ALDH7A1 – Aldehyde dehydrogenase 7 family member A1 in Canis lupus

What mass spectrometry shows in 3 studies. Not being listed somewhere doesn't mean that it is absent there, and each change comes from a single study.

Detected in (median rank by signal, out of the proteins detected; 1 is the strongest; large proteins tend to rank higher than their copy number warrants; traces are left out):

mammary tumor	no. 480 of 2000 (1 study)
MDCK cells (Canis lupus familiaris with Influenza A virus)	no. 630 of 1300 (1 study)
SI-6 cells (Canis lupus familiaris with Influenza A virus)	no. 680 of 1300 (1 study)
endothelial colony-forming cells	no. 1800 of 7200 (1 study)